## TG 22:6_40:10

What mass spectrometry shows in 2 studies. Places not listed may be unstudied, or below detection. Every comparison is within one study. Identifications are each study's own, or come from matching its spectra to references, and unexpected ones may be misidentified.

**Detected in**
• liver tumor (Mus musculus); 1 study

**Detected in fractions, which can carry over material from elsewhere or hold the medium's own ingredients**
• SH-SY5Y cells, endolysosomes (Homo sapiens); 1 study

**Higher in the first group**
• tumor vs adjacent liver, high fat diet with diethylnitrosamine [hepatocellular carcinoma tumor tissue of adult male C57BL/6N mice vs liver of adult male C57BL/6N mice]: 3.2-fold (n=4)